**Cd3d (T-cell surface glycoprotein CD3 delta chain), Mus musculus**

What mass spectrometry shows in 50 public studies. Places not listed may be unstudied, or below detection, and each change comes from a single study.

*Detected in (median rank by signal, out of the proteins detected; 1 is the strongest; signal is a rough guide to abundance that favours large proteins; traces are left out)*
  CD8+ T cells — rank 1300 of 6600 (11 studies, middle half 1100 to 2500)
  thymus — rank 1500 of 7800 (3 studies, 1400 to 2200)
  CD4+ T cells — rank 1500 of 6600 (8 studies, middle half 1100 to 2100)
  naive CD4+ T cells — rank 1300 of 3800 (3 studies, 810 to 1500)
  naive CD8+ T cells — rank 1600 of 4700 (2 studies, 1300 to 1900)
  splenic CD4+ T cells — rank 1100 of 1700 (1 study)
  Th2 cells — rank 2300 of 7200 (2 studies, 2200 to 2400)
  γδT17 cells — rank 2400 of 6100 (1 study)
  T cells — rank 2700 of 6800 (2 studies, 1600 to 3800)
  cytotoxic T cells — rank 2600 of 6600 (5 studies, 2000 to 3200)
  activated CD4+ T cells — rank 2300 of 4600 (2 studies, 2200 to 2400)
  activated splenocytes — rank 2400 of 5000 (1 study)
  spleen T cells — rank 2100 of 3300 (1 study)
  induced regulatory T cells — rank 2200 of 3800 (1 study)
  T-cell blasts — rank 2300 of 4100 (1 study)
  spleen — rank 4500 of 8200 (4 studies, 2100 to 5800)
  Th17 cells — rank 4200 of 6000 (1 study)
  lymph node T cells — rank 4500 of 7000 (1 study)

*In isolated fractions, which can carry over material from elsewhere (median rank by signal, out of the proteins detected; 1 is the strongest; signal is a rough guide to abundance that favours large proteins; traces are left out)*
  T-cell blasts, T-cell immunological synaptosomes — rank 130 of 3300 (1 study)
  T cells, extracellular vesicles — rank 68 of 620 (1 study)
  T-cell blasts, exosomes — rank 230 of 3100 (1 study)
  induced regulatory T cells, cell surface — rank 200 of 2400 (1 study)
  cytotoxic T cells, extracellular vesicles — rank 160 of 1500 (1 study)

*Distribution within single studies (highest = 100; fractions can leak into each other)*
  thymus 100, spleen 42

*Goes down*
  CD3/CD28 activation for 24 h vs non-stimulated, empty vector — primary CD4+ T cells from mice transduced with an empty vector — 1.5× (n=4)
  CD3/CD28 activation for 48 h vs non-stimulated, empty vector — primary CD4+ T cells from mice transduced with an empty vector — 2.1× (n=4)
  CD3/CD28 stimulation for 48 h vs not stimulated, Foxk1 knockout — CD8+ T cells from wild-type mice — 1.7× (n=4)
  cycloheximide vs none, during 4.5 h anti-CD3 restimulation, wild type — in vitro activated cytotoxic T lymphocytes from mouse, maintained in IL-2 — 1.6× (n=4)
  cycloheximide vs none, during 4.5 h anti-CD3 restimulation, Usp30 knockout — in vitro activated cytotoxic T lymphocytes from mouse, maintained in IL-2 — 1.7× (n=4)
  24 h activation with anti-CD3/CD28 vs resting, young mice — naive CD4+ T cells purified from spleens of mice — 2.6× (n=3)
  activated (CD11a-positive) vs control (CD11a-negative) CD4+ T cells, in wild-type mice — flow-sorted splenic CD4+ T cells from Plasmodium chabaudi-infected mice at day 6 of infection — 1.9× (n=3)
  activated (CD11a-positive) vs control (CD11a-negative) CD4+ T cells, in P2rx7 knockout mice — flow-sorted splenic CD4+ T cells from Plasmodium chabaudi-infected mice at day 6 of infection — 2.1× (n=3)
  cold (5 °C) vs thermoneutral (30 °C), 3 weeks — subcutaneous white adipose tissue of male C57BL/6J mice — 1.9× (n=5)

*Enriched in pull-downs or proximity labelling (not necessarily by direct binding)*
  CD3ζ-OST pull-down vs untagged control, unstimulated — Strep-Tactin pull-downs from short-term expanded OT-I CD8+ T cells of mice — 220× (n=3)
  CD3ζ-OST pull-down vs untagged control, both stimulated with N4 for 30 s — Strep-Tactin pull-downs from short-term expanded OT-I CD8+ T cells of mice — 220× (n=3)
  CD3ζ-OST pull-down vs untagged control, both stimulated with N4 for 300 s — Strep-Tactin pull-downs from short-term expanded OT-I CD8+ T cells of mice — 280× (n=3)
  CD3ζ-OST pull-down vs untagged control, both stimulated with T4 for 30 s — Strep-Tactin pull-downs from short-term expanded OT-I CD8+ T cells of mice — 330× (n=3); this study has 3 more such comparisons
  lock-HRP conjugate vs unlinked lock and HRP mixture, on pMHC N4 probes — streptavidin pull-downs of biotin-tagged proteins from OT-1 CD8+ T cells on DNA tension probe surfaces presenting pMHC N4 — 3× (n=3)

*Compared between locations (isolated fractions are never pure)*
  TIS vs parental cell lysate — Mus musculus T-cell blasts — 130× higher (n=3)
  exosomes vs parental cell lysate — Mus musculus T-cell blasts — 90× higher (n=3)
  exosomes vs parental cell lysate — Mus musculus T-cell blasts — 23× higher (n=3)
  thymus vs spleen — Mus musculus — 2× higher (n=3)

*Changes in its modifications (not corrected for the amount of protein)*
  Y149 phosphorylation (P04235): TCR stimulation (15 s) vs unstimulated — short-term expanded primary CD4+ T cells from mouse lymph nodes and spleen — 11× higher (n=3)
  Y149 phosphorylation (P04235): TCR stimulation (30 s) vs unstimulated — short-term expanded primary CD4+ T cells from mouse lymph nodes and spleen — 18× higher (n=3)
  Y149 phosphorylation (P04235): TCR stimulation (120 s) vs unstimulated — short-term expanded primary CD4+ T cells from mouse lymph nodes and spleen — 26× higher (n=3)
  Y149 phosphorylation (P04235): TCR stimulation (300 s) vs unstimulated — short-term expanded primary CD4+ T cells from mouse lymph nodes and spleen — 32× higher (n=3)
  Y149 phosphorylation (P04235): TCR stimulation (600 s) vs unstimulated — short-term expanded primary CD4+ T cells from mouse lymph nodes and spleen — 33× higher (n=3)
  Y149 phosphorylation (P04235): N4 peptide-MHC-I tetramer (300 s) vs unstimulated — short-term expanded OT-I CD8+ T cells from mouse lymph nodes and spleens, cultured with anti-CD3/anti-CD28 and IL-2 — 4.1× higher (n=3)
  Y149 phosphorylation (P04235): N4 peptide-MHC-I tetramer (600 s) vs unstimulated — short-term expanded OT-I CD8+ T cells from mouse lymph nodes and spleens, cultured with anti-CD3/anti-CD28 and IL-2 — 8× higher (n=3)